**Cytoplasmic tRNA 2-thiolation protein 2 (ctu2), Schizosaccharomyces pombe**

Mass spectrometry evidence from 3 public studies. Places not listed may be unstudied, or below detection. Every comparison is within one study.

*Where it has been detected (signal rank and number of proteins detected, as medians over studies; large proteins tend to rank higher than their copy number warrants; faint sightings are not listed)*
  cultured cells: rank 1400 of 3600 (1 study)

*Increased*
  thiamine (5 h, slp1 repression) vs 0 h — fission yeast p41-nmt1:slp1 cells grown in EMM — 1.5× (n=4)
  thiamine (6 h, slp1 repression) vs 0 h — fission yeast p41-nmt1:slp1 cells grown in EMM — 1.6× (n=4)

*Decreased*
  phosphate-free medium for 4 h vs before starvation — Schizosaccharomyces pombe whole-cell lysates — 1.3×
  phosphate-free medium for 8 h vs before starvation — Schizosaccharomyces pombe whole-cell lysates — 1.4×
  phosphate-free medium for 12 h vs before starvation — Schizosaccharomyces pombe whole-cell lysates — 1.5×
  phosphate-free medium for 24 h vs before starvation — Schizosaccharomyces pombe whole-cell lysates — 1.9×